Title: 5-methyltetrahydropteroyltriglutamate--homocysteine methyltransferase (metE), Gluconacetobacter diazotrophicus [A9HNX4]

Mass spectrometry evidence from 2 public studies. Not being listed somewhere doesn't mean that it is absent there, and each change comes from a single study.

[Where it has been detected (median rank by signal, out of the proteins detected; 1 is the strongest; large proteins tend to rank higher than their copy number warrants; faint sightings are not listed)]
* cultured cells; no. 420 of 690 (1 study)

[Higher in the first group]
* Gluconacetobacter diazotrophicus PAL5 cells grown to exponential phase; 2.5 mM CoCl2 vs untreated: 1.7x (n=3)
* Gluconacetobacter diazotrophicus PAL5 cell cultures; 3.5 mM zinc chloride (12 h) vs untreated: 1.8x (n=3)